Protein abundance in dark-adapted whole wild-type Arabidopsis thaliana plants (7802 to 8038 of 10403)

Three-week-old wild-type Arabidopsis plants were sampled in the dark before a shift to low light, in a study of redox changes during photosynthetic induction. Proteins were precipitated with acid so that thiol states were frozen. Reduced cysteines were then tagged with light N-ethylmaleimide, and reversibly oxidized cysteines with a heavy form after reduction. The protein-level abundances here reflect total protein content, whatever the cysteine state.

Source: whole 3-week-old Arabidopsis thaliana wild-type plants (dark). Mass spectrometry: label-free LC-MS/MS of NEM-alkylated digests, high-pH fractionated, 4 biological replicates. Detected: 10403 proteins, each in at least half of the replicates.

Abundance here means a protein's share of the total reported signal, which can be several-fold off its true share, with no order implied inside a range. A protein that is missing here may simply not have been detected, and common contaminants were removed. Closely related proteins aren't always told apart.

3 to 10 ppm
4CL3 – 4-coumarate--CoA ligase 3
ABCF2 – ABC transporter F family member 2
AGL26 – At5g26880
AHL15 – AT-hook motif nuclear-localized protein 15
AHL9 – AT-hook motif nuclear-localized protein 9
ALF4 – Aberrant root formation protein
AMT2 – Ammonium transporter 2
AP22.19 – Chaperone DnaJ-domain superfamily protein
APC2 – Anaphase-promoting complex subunit 2
APEM9 – 3-phosphoinositide-dependent protein kinase-1
APT5 – adenine phosphoribosyltransferase
APUM1 – Pumilio homolog 1
ARASP2 – Probable membrane metalloprotease ARASP2, chloroplastic
ARID6 – AT-rich interactive domain-containing protein 6
ASK20 – SKP1-like protein 20
AT1G05430 – Uncharacterized protein At1g05430
At1g07970 – Cytochrome B561, amino-terminal protein
At1g11770 – Berberine bridge enzyme-like 2
At1g11800 – At1g11800/F25C20_3
At1g14130/F7A19_21 – 2-oxoglutarate (2OG) and Fe(II)-dependent oxygenase superfamily protein
At1g14210 – Ribonuclease T2 family protein
At1g15200 – Protein-protein interaction regulator family protein
At1g32520 – TLDc domain protein
At1g43910 – AAA-ATPase At1g43910
At1g49520 – At1g49520
At1g49975 – At1g49975
At1g51900 – Regulator of Vps4 activity in the MVB pathway protein
At1g53780 – 26S proteasome regulatory complex ATPase
At1g62630 – Probable disease resistance protein At1g62630
At1g63380 – F2K11.24
AT1G66900 – Alpha/beta-Hydrolases superfamily protein
At1g67410 – At1g67410
AT1G73460 – Protein kinase superfamily protein
At1g76460 – RNA-binding (RRM/RBD/RNP motifs) family protein
AT1G76770 – HSP20-like chaperones superfamily protein
At1g77370 – Glutaredoxin family protein
At2g14910 – MAR-binding filament-like protein
At2g16250 – Probable LRR receptor-like serine/threonine-protein kinase At2g16250
At2g17670 – Pentatricopeptide repeat-containing protein At2g17670
At2g23940/T29E15.14 – Expressed protein
At2g29590 – Acyl-coenzyme A thioesterase 13
At2g32000 – DNA topoisomerase 3-beta
At2g40280 – Probable methyltransferase PMT23
At2g41120 – At2g41120
At2g41250 – Haloacid dehalogenase-like hydrolase (HAD) superfamily protein
At2g45260 – Myosin-4 protein (DUF641)
AT2G45630 – D-isomer specific 2-hydroxyacid dehydrogenase family protein
At2g47680 – DExH-box ATP-dependent RNA helicase DExH8
At3g01410 – Polynucleotidyl transferase, ribonuclease H-like superfamily protein
At3g02490 – Pentatricopeptide repeat-containing protein At3g02490, mitochondrial
AT3G03160 – Endoplasmic reticulum transmembrane protein
At3g03330 – AT3g03330/T21P5_25
At3g08960 – ARM repeat superfamily protein
At3g14172 – GPI-anchored adhesin-like protein
At3g19300 – At3g19300
At3g19990 – E3 ubiquitin-protein ligase
At3g21300 – RNA methyltransferase family protein
At3g24100 – Uncharacterized protein AT3g24100
At3g30220 – Uncharacterized protein
At3g47200 – UPF0481 protein At3g47200
At3g48060 – BAH and TFIIS domain-containing protein
At3g49055 – Uncharacterized protein At3g49055
At3g50230 – Leucine-rich repeat protein kinase family protein
At3g50860 – AP-3 complex subunit sigma
At3g57940 – RNA cytidine acetyltransferase
At3g59080 – Eukaryotic aspartyl protease family protein
At3g61700 – Helicase with zinc finger protein
At3g62580 – Late embryogenesis abundant protein (LEA) family protein
At4g01000 – At4g01000
At4g10360 – AT4G10360 protein
At4g10430 – TMPIT-like protein
At4g18257 – Uncharacterized protein At4g18257
At4g35510 – PHD finger-like protein
At4g37020 – Initiation factor 4A-like protein
At4g40050 – Signal transducer, putative (DUF3550/UPF0682)
At5g11910 – Alpha/beta-Hydrolases superfamily protein
At5g20870 – glucan endo-1,3-beta-D-glucosidase
At5g28660 – NHL domain-containing protein
At5g48370 – Thioesterase/thiol ester dehydrase-isomerase superfamily protein
At5g49840 – ATP-dependent Clp protease
At5g55040 – DNA-binding bromodomain-containing protein
At5g59020 – Gb|AAC95187.1
AT5G65960 – GTP binding protein
BGLU33 – Beta-glucosidase 33
CAF1-7 – Probable CCR4-associated factor 1 homolog 7
CMT2 – DNA (cytosine-5-)-methyltransferase
COI1 – Coronatine-insensitive protein 1
COQ5 – 2-methoxy-6-polyprenyl-1,4-benzoquinol methylase, mitochondrial
CPK10 – Calcium-dependent protein kinase 10
CPK31 – Calcium-dependent protein kinase 31
CW9 – Disease resistance protein (CC-NBS-LRR class) family
CYP23 – Peptidyl-prolyl cis-trans isomerase CYP23
CYP71B28 – Cytochrome P450 71B28
CYP71B9 – Cytochrome P450 71B9
DIR14 – Dirigent protein 14
DJC76 – Chaperone protein dnaJ C76, chloroplastic
DL3768W – Senescence/dehydration-associated protein-like protein
DL4480C – Disease resistance protein (TIR-NBS-LRR class) family
ECT6 – Evolutionarily conserved C-terminal region 6
EDR2 – ENHANCED DISEASE RESISTANCE 2
ENDO1 – Endonuclease 1
ESP3 – Pre-mRNA-splicing factor ATP-dependent RNA helicase DEAH1
EXO70D3 – Exocyst subunit Exo70 family protein
EXPRS – S-adenosyl-L-methionine-dependent methyltransferases superfamily protein
F11M15.26 – At1g51400/F5D21_10
F18O21_290 – tRNA (guanine(26)-N(2))-dimethyltransferase
F3A4.110 – ARM-repeat/Tetratricopeptide repeat (TPR)-like protein
FDM1 – Factor of DNA methylation 1
FDM5 – Factor of DNA methylation 5
FKBP42 – Peptidyl-prolyl cis-trans isomerase FKBP42
FLXL1 – Protein FLX-like 1
FOLD1 – Bifunctional protein FolD 1, mitochondrial
GATA24 – GATA transcription factor 24
GB1 – At5g52210
GBF4 – G-box-binding factor 4
GCP2 – Probable tRNA N6-adenosine threonylcarbamoyltransferase
GDAP1 – GRIP-related ARF-binding domain-containing protein 1
GPAT4 – Glycerol-3-phosphate 2-O-acyltransferase 4
GPAT8 – Probable glycerol-3-phosphate acyltransferase 8
GPL1 – GLABROUS1 enhancer-binding protein-like 1
GSTF5 – glutathione transferase
HAL3A – Phosphopantothenoylcysteine decarboxylase
HESO1 – Protein HESO1
HIPP13 – Heavy metal-associated isoprenylated plant protein 13
ICE1 – Basic helix-loop-helix (BHLH) DNA-binding superfamily protein
IDD4 – Protein indeterminate-domain 4, chloroplastic
IPUT1 – Inositol phosphorylceramide glucuronosyltransferase 1
ITPK4 – Inositol 1,3,4-trisphosphate 5/6-kinase 4
JAL23 – Jacalin-related lectin 23
JAR1 – Auxin-responsive GH3 family protein
KCS8 – 3-ketoacyl-CoA synthase 8
KIN4A – Kinesin-like protein KIN-4A
LCB1 – Long chain base biosynthesis protein 1
LCKB2 – Sphingoid long-chain bases kinase 2, mitochondrial
MAG2 – RINT1-like protein MAG2
MAN5 – Mannan endo-1,4-beta-mannosidase 5
matK – Maturase K
MCL19.21 – ALA-interacting subunit
MCM4 – DNA replication licensing factor MCM4
MEB1 – Vacuolar iron transporter (VIT) family protein
MES12 – Putative methylesterase 12, chloroplastic
MKP1 – Protein-tyrosine-phosphatase MKP1
MNJ8.10 – Serine/threonine-protein kinase RIO1
MNL12.5 – EEIG1/EHBP1 protein amino-terminal domain protein
MON1 – Vacuolar fusion protein MON1 homolog
MPK16 – Mitogen-activated protein kinase 16
MQK4.30 – Voltage-dependent L-type calcium channel subunit
MQL5.17 – At5g47310
MQM1.14 – At5g23590
MRE11 – Double-strand break repair protein
MRG7.19 – Transcription regulator NOT2/NOT3/NOT5 family protein
MSF3.7 – Expressed protein
MTERF11 – At3g18870
MTERF13 – At1g61990/F8K4_18
MYOB4 – Probable myosin-binding protein 4
MZN1.7 – PHD finger transcription factor
NAC050 – NAC domain containing protein 50
ND5 – NADH-ubiquinone oxidoreductase chain 5
NDB2 – NADH:ubiquinone reductase (non-electrogenic)
ndhA – NAD(P)H-quinone oxidoreductase subunit 1, chloroplastic
NEK2 – Serine/threonine-protein kinase Nek2
NET4B – Kinase interacting (KIP1-like) family protein
NF-YB11 – DNA polymerase II subunit B4
NLP2 – Deaminated glutathione amidase, chloroplastic/cytosolic
NOXY2 – Protein NONRESPONDING TO OXYLIPINS 2, mitochondrial
NPC3 – Non-specific phospholipase C3
NRPA1 – DNA-directed RNA polymerase subunit
NRPA2 – DNA-directed RNA polymerase I subunit 2
NSE3 – Melanoma-associated antigen G1-like protein
NSL1 – MACPF domain-containing protein NSL1
NTAQ1 – Protein N-terminal glutamine amidohydrolase
NUP88 – Nuclear pore complex protein NUP88
NUP96 – Nuclear pore complex protein NUP96
OFUT36 – O-fucosyltransferase 36
ORRM1 – Organelle RRM domain-containing protein 1, chloroplastic
OST1 – Protein kinase superfamily protein
OXR3 – TLD-domain containing nucleolar protein
PAT08 – Protein S-acyltransferase 8
PATL5 – Patellin-5
PCMP-A3 – Pentatricopeptide repeat-containing protein At1g71460, chloroplastic
PCO4 – Plant cysteine oxidase 4
PFK6 – ATP-dependent 6-phosphofructokinase 6
PHOX4 – Protein PHOX4
PIL5 – Phytochrome interacting factor 3-like 5
PIR – Protein PIR
PLMT – Phosphatidyl-N-methylethanolamine N-methyltransferase
PLR3 – Probable pinoresinol-lariciresinol reductase 3
PRA1E – PRA1 family protein E
RABG3D – Ras-related protein RABG3d
RALF23 – Rapid alkalinization factor 23
RBL11 – Rhomboid-like protein 11, chloroplastic
RBP47C' – Polyadenylate-binding protein RBP47C'
REC3 – Protein REDUCED CHLOROPLAST COVERAGE 3
Ribonuclease – Ribonuclease H2 subunit A
RKD4 – Protein RKD4
RLP38 – Receptor-like protein 38
RLP42 – Receptor-like protein 42
RPI4 – Probable ribose-5-phosphate isomerase 4, chloroplastic
RRP41L – 3'-5'-exoribonuclease family protein
RTNLB6 – Reticulon-like protein B6
SCC2 – Sister chromatid cohesion protein SCC2
SD25 – G-type lectin S-receptor-like serine/threonine-protein kinase SD2-5
SEC14 – Sec14p-like phosphatidylinositol transfer family protein
SEOA – Sieve element occlusion protein
SFR6 – Sensitive to freezing 6
SIZ1 – E3 SUMO-protein ligase SIZ1
SNL4 – Paired amphipathic helix protein Sin3-like 4
SRPK4 – Ser/arg-rich protein kinase 4
SSU72 – RNA polymerase II subunit A C-terminal domain phosphatase SSU72
STN8 – Serine/threonine-protein kinase STN8, chloroplastic
SYT2 – Synaptotagmin-2
T22E19.15 – Aerobic coproporphyrinogen-III oxidase (DUF1218)
T22K7_60 – Late embryogenesis abundant (LEA) hydroxyproline-rich glycoprotein family
TAF8 – Transcription initiation factor TFIID subunit 8
TBL35 – Protein trichome birefringence-like 35
TBL5 – Protein trichome birefringence-like 5
TCP5 – Transcription factor TCP5
TFIIB2 – Transcription initiation factor IIB-2
TIFY3B – Protein TIFY 3B
TIM21 – Probable mitochondrial import inner membrane translocase subunit TIM21
TMN2 – Transmembrane 9 superfamily member 2
TMT2 – Tonoplast monosaccharide transporter2
TOP6B – DNA topoisomerase 6 subunit B
TRB3 – Telomere repeat-binding factor 3
TRME – At1g78010
TTG1 – Protein TRANSPARENT TESTA GLABRA 1
UBP1A – Oligouridylate-binding protein 1A
UGE2 – UDP-glucose 4-epimerase 2
UGT71B7 – UDP-glycosyltransferase 71B7
UGT80B1 – Sterol 3-beta-glucosyltransferase UGT80B1
UMP1A – At1g67250
VHA-B3 – V-type proton ATPase subunit B3
VLN1 – Villin-like 1
WAT1 – Protein WALLS ARE THIN 1
XEG113 – Arabinosyltransferase XEG113
XTH9 – Xyloglucan endotransglucosylase/hydrolase
YAK1 – YAK1-like protein 1